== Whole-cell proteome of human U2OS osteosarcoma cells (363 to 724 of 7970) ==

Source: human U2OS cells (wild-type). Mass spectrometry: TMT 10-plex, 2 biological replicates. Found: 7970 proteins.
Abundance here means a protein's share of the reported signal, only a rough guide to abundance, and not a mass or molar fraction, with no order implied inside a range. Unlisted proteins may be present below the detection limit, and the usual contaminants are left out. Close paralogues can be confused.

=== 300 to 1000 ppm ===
ABCE1 (ATP-binding cassette sub-family E member 1); ABCF2 (ATP-binding cassette sub-family F member 2); ABLIM1 (Actin-binding LIM protein 1); ACAA2 (3-ketoacyl-CoA thiolase, mitochondrial); ACACA (Acetyl-CoA carboxylase 1); ACADVL (Very long-chain specific acyl-CoA dehydrogenase, mitochondrial); ACIN1 (Apoptotic chromatin condensation inducer in the nucleus); ACO1 (Cytoplasmic aconitate hydratase); ACOX1 (Peroxisomal acyl-coenzyme A oxidase 1); ACSL3 (Fatty acid CoA ligase Acsl3); ACTR3 (Actin-related protein 3); ADAR (Double-stranded RNA-specific adenosine deaminase); ADNP (Activity-dependent neuroprotector homeobox protein); AFG3L2 (Mitochondrial inner membrane m-AAA protease component AFG3L2); AHNAK2 (Protein AHNAK2); AHSA1 (Activator of 90 kDa heat shock protein ATPase homolog 1); AIFM1 (Apoptosis-inducing factor 1, mitochondrial); AIMP1 (Aminoacyl tRNA synthase complex-interacting multifunctional protein 1); AK2 (Adenylate kinase 2, mitochondrial); ALDH1B1 (Aldehyde dehydrogenase X, mitochondrial); ALDH7A1 (Alpha-aminoadipic semialdehyde dehydrogenase); ANLN (Anillin).
ANP32B (Acidic leucine-rich nuclear phosphoprotein 32 family member B); AP2A1 (AP-2 complex subunit alpha-1); APEX1 (DNA repair nuclease/redox regulator APEX1); AQR (RNA helicase aquarius); ARCN1 (Coatomer subunit delta); ARHGDIA (Rho GDP-dissociation inhibitor 1); ARID1A (AT-rich interactive domain-containing protein 1A); ATL3 (Atlastin-3); ATP6V1A (V-type proton ATPase catalytic subunit A); BAG2 (BAG family molecular chaperone regulator 2); BCCIP (BRCA2 and CDKN1A-interacting protein); BCLAF1 (Bcl-2-associated transcription factor 1); BLMH (Bleomycin hydrolase); BMS1 (Ribosome biogenesis protein BMS1 homolog); BOP1 (Ribosome biogenesis protein BOP1); BTF3 (Transcription factor BTF3); CALD1 (Caldesmon); CAP1 (Adenylyl cyclase-associated protein 1); CAPN2 (Calpain-2 catalytic subunit); CAPRIN1 (Caprin-1); CAPZA1 (F-actin-capping protein subunit alpha-1); CARS1 (Cysteine--tRNA ligase, cytoplasmic).
CAST (Calpastatin); CAVIN1 (Caveolae-associated protein 1); CBX3 (Chromobox protein homolog 3); CBX5 (Chromobox protein homolog 5); CCAR1 (Cell division cycle and apoptosis regulator protein 1); CD2AP (CD2-associated protein); CDV3 (Protein CDV3 homolog); CEBPZ (CCAAT/enhancer-binding protein zeta); CLIC4 (Chloride intracellular channel protein 4); CLIP1 (CAP-Gly domain-containing linker protein 1); CLPX (ATP-dependent clpX-like chaperone, mitochondrial); CNDP2 (Cytosolic non-specific dipeptidase); CNN2 (Calponin-2); CNN3 (Calponin-3); CNOT1 (CCR4-NOT transcription complex subunit 1); COLGALT1 (Procollagen galactosyltransferase 1); CPNE3 (Copine-3); CPSF1 (Cleavage and polyadenylation specificity factor subunit 1); CPSF2 (Cleavage and polyadenylation specificity factor subunit 2); CSRP1 (Cysteine and glycine-rich protein 1); CSTF3 (Cleavage stimulation factor subunit 3); CTPS1 (CTP synthase 1).
CTTN (Src substrate cortactin); CUL4A (Cullin-4A); CYFIP1 (Cytoplasmic FMR1-interacting protein 1); DARS1 (Aspartate--tRNA ligase, cytoplasmic); DBN1 (Drebrin); DCTN1 (Dynactin subunit 1); DDOST (Dolichyl-diphosphooligosaccharide--protein glycosyltransferase 48 kDa subunit); DDX18 (ATP-dependent RNA helicase DDX18); DDX27 (Probable ATP-dependent RNA helicase DDX27); DDX42 (ATP-dependent RNA helicase DDX42); DHRS2 (Dehydrogenase/reductase SDR family member 2, mitochondrial); DHX30 (ATP-dependent RNA helicase DHX30); DLST (Dihydrolipoyllysine-residue succinyltransferase component of 2-oxoglutarate dehydrogenase complex, mitochondrial); DNAJA2 (DnaJ homolog subfamily A member 2); DNAJC7 (DnaJ homolog subfamily C member 7); DNM1L (Dynamin-1-like protein); DNMT1 (DNA (cytosine-5)-methyltransferase 1); DPF2 (Zinc finger protein ubi-d4); DPYSL3 (Dihydropyrimidinase-related protein 3); DYNC1LI1 (Cytoplasmic dynein 1 light intermediate chain 1); EBNA1BP2 (Probable rRNA-processing protein EBP2); ECHS1 (Enoyl-CoA hydratase, mitochondrial).
ECPAS (Proteasome adapter and scaffold protein ECM29); EHD1 (EH domain-containing protein 1); EIF2A (Eukaryotic translation initiation factor 2A); EIF2S1 (Eukaryotic translation initiation factor 2 subunit 1); EIF2S2 (Eukaryotic translation initiation factor 2 subunit 2); EIF2S3/EIF2S3B (Eukaryotic translation initiation factor 2 subunit 3); EIF3C/EIF3CL (Eukaryotic translation initiation factor 3 subunit C); EIF3D (Eukaryotic translation initiation factor 3 subunit D); EIF3E (Eukaryotic translation initiation factor 3 subunit E); EIF3I (Eukaryotic translation initiation factor 3 subunit I); EIF3J (Eukaryotic translation initiation factor 3 subunit J); EIF3L (Eukaryotic translation initiation factor 3 subunit L); EIF4G2 (Eukaryotic translation initiation factor 4 gamma 2); EIF5 (Eukaryotic translation initiation factor 5); EMC1 (ER membrane protein complex subunit 1); ENAH (Protein enabled homolog); ERAP1 (Endoplasmic reticulum aminopeptidase 1); ERBIN (Erbin); ERC1 (ELKS/Rab6-interacting/CAST family member 1); ESF1 (ESF1 homolog); ETF1 (Eukaryotic peptide chain release factor subunit 1); ETFA (Electron transfer flavoprotein subunit alpha, mitochondrial).
ETFB (Electron transfer flavoprotein subunit beta); FABP5 (Fatty acid-binding protein 5); FANCI (Fanconi anemia group I protein); FARSB (Phenylalanine--tRNA ligase beta subunit); FBL (rRNA 2'-O-methyltransferase fibrillarin); FEN1 (Flap endonuclease 1); FTSJ3 (pre-rRNA 2'-O-ribose RNA methyltransferase FTSJ3); FUBP3 (Far upstream element-binding protein 3); GBF1 (Golgi-specific brefeldin A-resistance guanine nucleotide exchange factor 1); GCC2 (GRIP and coiled-coil domain-containing protein 2); GEMIN5 (Gem-associated protein 5); GFPT1 (Glutamine--fructose-6-phosphate aminotransferase [isomerizing] 1); GLG1 (Golgi apparatus protein 1); GLO1 (Lactoylglutathione lyase); GLUD1 (Glutamate dehydrogenase 1, mitochondrial); GNL3 (Guanine nucleotide-binding protein-like 3); GOLGA4 (Golgin subfamily A member 4); GRSF1 (G-rich sequence factor 1); GSPT1 (Eukaryotic peptide chain release factor GTP-binding subunit ERF3A); GTF3C1 (General transcription factor 3C polypeptide 1); HK2 (Hexokinase-2); HNRNPA0 (Heterogeneous nuclear ribonucleoprotein A0).
HNRNPH3 (Heterogeneous nuclear ribonucleoprotein H3); HNRNPUL2 (Heterogeneous nuclear ribonucleoprotein U-like protein 2); HSD17B10 (3-hydroxyacyl-CoA dehydrogenase type-2); HSD17B4 (Peroxisomal multifunctional enzyme type 2); HSDL2 (Hydroxysteroid dehydrogenase-like protein 2); HSP90AB2P (Putative heat shock protein HSP 90-beta 2); IARS2 (Isoleucine--tRNA ligase, mitochondrial); ILF2 (Interleukin enhancer-binding factor 2); ITGAV (Integrin alpha-V); KIF11 (Kinesin-like protein KIF11); KIF4A (Chromosome-associated kinesin KIF4A); KPNA4 (Importin subunit alpha-3); KRT18 (Keratin, type I cytoskeletal 18); LAMC1 (Laminin subunit gamma-1); LETM1 (Mitochondrial proton/calcium exchanger protein); LIG1 (DNA ligase 1); LIMA1 (LIM domain and actin-binding protein 1); LONP1 (Lon protease homolog, mitochondrial); LRP1 (Prolow-density lipoprotein receptor-related protein 1); LTA4H (Leukotriene A-4 hydrolase); LTN1 (E3 ubiquitin-protein ligase listerin); MAGEA4 (Melanoma-associated antigen 4).
MAGOHB (Protein mago nashi homolog 2); MANF (Mesencephalic astrocyte-derived neurotrophic factor); MAPK1 (Mitogen-activated protein kinase 1); MAPRE1 (Microtubule-associated protein RP/EB family member 1); MARS1 (Methionine--tRNA ligase, cytoplasmic); MCM5 (DNA replication licensing factor MCM5); MCTS1 (Malignant T-cell-amplified sequence 1); MDH1 (Malate dehydrogenase, cytoplasmic); MOGS (Mannosyl-oligosaccharide glucosidase); MPHOSPH10 (U3 small nucleolar ribonucleoprotein protein MPP10); MRPS22 (Small ribosomal subunit protein mS22); MVP (Major vault protein); MYO1B (Unconventional myosin-Ib); NAA15 (N-alpha-acetyltransferase 15, NatA auxiliary subunit); NACA (Nascent polypeptide-associated complex subunit alpha, muscle-specific form); NAMPT (Nicotinamide phosphoribosyltransferase); NAP1L1 (Nucleosome assembly protein 1-like 1); NARS1 (Asparagine--tRNA ligase, cytoplasmic); NAT10 (RNA cytidine acetyltransferase); NCAPG (Condensin complex subunit 3); NCKAP1 (Nck-associated protein 1); NDC80 (Kinetochore protein NDC80 homolog).
NIFK (MKI67 FHA domain-interacting nucleolar phosphoprotein); NLN (Neurolysin, mitochondrial); NME1 (Nucleoside diphosphate kinase A); NNT (NAD(P) transhydrogenase, mitochondrial); NOL11 (Nucleolar protein 11); NOL6 (Nucleolar protein 6); NOP58 (Nucleolar protein 58); NPEPPS (Puromycin-sensitive aminopeptidase); NPLOC4 (Nuclear protein localization protein 4 homolog); NSF (Vesicle-fusing ATPase); NUP107 (Nuclear pore complex protein Nup107); NUP133 (Nuclear pore complex protein Nup133); NUP188 (Nucleoporin NUP188); NUP214 (Nuclear pore complex protein Nup214); NUP50 (Nuclear pore complex protein Nup50); NUP98 (Nuclear pore complex protein Nup98-Nup96); OAT (Ornithine aminotransferase, mitochondrial); OGDH (2-oxoglutarate dehydrogenase complex component E1); OLA1 (Obg-like ATPase 1); OPA1 (Dynamin-like GTPase OPA1, mitochondrial); P4HA1 (Prolyl 4-hydroxylase subunit alpha-1); PABPC4 (Polyadenylate-binding protein 4).
PALLD (Palladin); PARK7 (Parkinson disease protein 7); PCBP1 (Poly(rC)-binding protein 1); PCNA (Proliferating cell nuclear antigen); PDCD11 (Protein RRP5 homolog); PDHB (Pyruvate dehydrogenase E1 component subunit beta, mitochondrial); PDS5A (Sister chromatid cohesion protein PDS5 homolog A); PEBP1 (Phosphatidylethanolamine-binding protein 1); PFAS (Phosphoribosylformylglycinamidine synthase); PGD (6-phosphogluconate dehydrogenase, decarboxylating); PHB2 (Prohibitin-2); PHGDH (D-3-phosphoglycerate dehydrogenase); PITPNB (Phosphatidylinositol transfer protein beta isoform); PLIN3 (Perilipin-3); PLOD1 (Procollagen-lysine,2-oxoglutarate 5-dioxygenase 1); PLOD2 (Procollagen-lysine,2-oxoglutarate 5-dioxygenase 2); PLOD3 (Multifunctional procollagen lysine hydroxylase and glycosyltransferase LH3); PLS3 (Plastin-3); PLXNB2 (Plexin-B2); PNN (Pinin); POFUT1 (GDP-fucose protein O-fucosyltransferase 1); POLR1A (DNA-directed RNA polymerase I subunit RPA1).
POLR2B (DNA-directed RNA polymerase II subunit RPB2); POR (NADPH--cytochrome P450 reductase); PPID (Peptidyl-prolyl cis-trans isomerase D); PPM1G (Protein phosphatase 1G); PRDX3 (Thioredoxin-dependent peroxide reductase, mitochondrial); PRDX5 (Peroxiredoxin-5, mitochondrial); PRKCSH (Glucosidase 2 subunit beta); PRRC2A (Protein PRRC2A); PRRC2C (Protein PRRC2C); PSIP1 (PC4 and SFRS1-interacting protein); PSMA4 (Proteasome subunit alpha type-4); PSMA5 (Proteasome subunit alpha type-5); PSMA6 (Proteasome subunit alpha type-6); PSMA7 (Proteasome subunit alpha type-7); PSMC6 (26S proteasome regulatory subunit 10B); PSMD11 (26S proteasome non-ATPase regulatory subunit 11); PSMD12 (26S proteasome non-ATPase regulatory subunit 12); PSMD13 (26S proteasome non-ATPase regulatory subunit 13); PSMD3 (26S proteasome non-ATPase regulatory subunit 3); PSPC1 (Paraspeckle component 1); PTGES3 (Prostaglandin E synthase 3); PYCR1 (Pyrroline-5-carboxylate reductase 1, mitochondrial).
PYGL (Glycogen phosphorylase, liver form); QARS1 (Glutamine--tRNA ligase); RAB1A (Ras-related protein Rab-1A); RAB7A (Ras-related protein Rab-7a); RAD23B (UV excision repair protein RAD23 homolog B); RANBP1 (Ran-specific GTPase-activating protein); RBBP4 (Histone-binding protein RBBP4); RBM14 (RNA-binding protein 14); RBM39 (RNA-binding protein 39); RBMX (RNA-binding motif protein, X chromosome); RCC1 (Regulator of chromosome condensation); RCN2 (Reticulocalbin-2); RECQL (ATP-dependent DNA helicase Q1); RNH1 (Ribonuclease inhibitor); RPA1 (Replication protein A 70 kDa DNA-binding subunit); RPL10A (Large ribosomal subunit protein uL1); RPL17 (Large ribosomal subunit protein uL22); RPL23A (Large ribosomal subunit protein uL23); RPL32 (Large ribosomal subunit protein eL32); RPL7 (Large ribosomal subunit protein uL30); RPL9 (Large ribosomal subunit protein uL6); RPN2 (Dolichyl-diphosphooligosaccharide--protein glycosyltransferase subunit 2).
RPS11 (Small ribosomal subunit protein uS17); RPS13 (Small ribosomal subunit protein uS15); RPS15 (Small ribosomal subunit protein uS19); RPS19 (Small ribosomal subunit protein eS19); RPS5 (Small ribosomal subunit protein uS7); RPS7 (Small ribosomal subunit protein eS7); RPS8 (Small ribosomal subunit protein eS8); RRBP1 (Ribosome-binding protein 1); RRM1 (Ribonucleoside-diphosphate reductase large subunit); RRP12 (RRP12-like protein); RSF1 (Remodeling and spacing factor 1); RTRAF (RNA transcription, translation and transport factor protein); RUVBL2 (RuvB-like 2); SAE1 (SUMO-activating enzyme subunit 1); SAFB2 (Scaffold attachment factor B2); SARS1 (Serine--tRNA ligase, cytoplasmic); SART1 (U4/U6.U5 tri-snRNP-associated protein 1); SART3 (Spliceosome associated factor 3, U4/U6 recycling protein); SCFD1 (Sec1 family domain-containing protein 1); SCP2 (Sterol carrier protein 2); SDHA (Succinate dehydrogenase [ubiquinone] flavoprotein subunit, mitochondrial); SEC31A (Protein transport protein Sec31A).
SEPTIN11 (Septin-11); SEPTIN2 (Septin-2); SEPTIN7 (Septin-7); SEPTIN9 (Septin-9); SF1 (Splicing factor 1); SFXN1 (Sideroflexin-1); SLC25A13 (Electrogenic aspartate/glutamate antiporter SLC25A13, mitochondrial); SLC25A3 (Solute carrier family 25 member 3); SNRPD2 (Small nuclear ribonucleoprotein Sm D2); SNW1 (SNW domain-containing protein 1); SRP68 (Signal recognition particle subunit SRP68); SRP72 (Signal recognition particle subunit SRP72); SRRM2 (Serine/arginine repetitive matrix protein 2); SRRT (Serrate RNA effector molecule homolog); SRSF6 (Serine/arginine-rich splicing factor 6); SSBP1 (Single-stranded DNA-binding protein, mitochondrial); SSRP1 (FACT complex subunit SSRP1); ST13/ST13P5 (Hsc70-interacting protein); STOML2 (Stomatin-like protein 2, mitochondrial); SUPT16H (FACT complex subunit SPT16); SUPT5H (Transcription elongation factor SPT5); SYMPK (Symplekin).
SYNE2 (Nesprin-2); TALDO1 (Transaldolase); TBL3 (Transducin beta-like protein 3); TCERG1 (Transcription elongation regulator 1); TCOF1 (Treacle protein); TFAM (Transcription factor A, mitochondrial); THRAP3 (Thyroid hormone receptor-associated protein 3); TMOD3 (Tropomodulin-3); TMPO (Lamina-associated polypeptide 2, isoform alpha); TMSB4X (Thymosin beta-4); TOP2B (DNA topoisomerase 2-beta); TPT1 (Translationally-controlled tumor protein); TPX2 (Targeting protein for Xklp2); TRIM28 (Transcription intermediary factor 1-beta); TRMT10C (tRNA methyltransferase 10 homolog C); TRRAP (Transformation/transcription domain-associated protein); TUBB6 (Tubulin beta-6 chain); TXLNA (Alpha-taxilin); TXN (Thioredoxin); TXNRD1 (Thioredoxin reductase 1, cytoplasmic); U2AF1 (Splicing factor U2AF 35 kDa subunit); U2SURP (U2 snRNP-associated SURP motif-containing protein).
UBA2 (SUMO-activating enzyme subunit 2); UBA6 (Ubiquitin-like modifier-activating enzyme 6); UBE2L3 (Ubiquitin-conjugating enzyme E2 L3); UBR5 (E3 ubiquitin-protein ligase UBR5); UBTF (Nucleolar transcription factor 1); UGDH (UDP-glucose 6-dehydrogenase); UHRF1 (E3 ubiquitin-protein ligase UHRF1); UMPS (Uridine 5'-monophosphate synthase); UNC45A (Protein unc-45 homolog A); UPF1 (Regulator of nonsense transcripts 1); UQCRC1 (Cytochrome b-c1 complex subunit 1, mitochondrial); USO1 (General vesicular transport factor p115); USP5 (Ubiquitin carboxyl-terminal hydrolase 5); USP9X (Ubiquitin carboxyl-terminal hydrolase 9X); UTP14A (U3 small nucleolar RNA-associated protein 14 homolog A); UTP18 (U3 small nucleolar RNA-associated protein 18 homolog); UTP20 (Small subunit processome component 20 homolog); VDAC3 (Non-selective voltage-gated ion channel VDAC3); VIRMA (Protein virilizer homolog); WAPL (Wings apart-like protein homolog); WDR12 (Ribosome biogenesis protein WDR12); WDR3 (WD repeat-containing protein 3).
WDR43 (WD repeat-containing protein 43); WDR75 (WD repeat-containing protein 75); XRN2 (5'-3' exoribonuclease 2); YLPM1 (YLP motif-containing protein 1); YWHAH (14-3-3 protein eta); YWHAQ (14-3-3 protein theta); ZC3H15 (Zinc finger CCCH domain-containing protein 15); ZFR (Zinc finger RNA-binding protein); ZNF638 (Zinc finger protein 638); ZYX (Zyxin).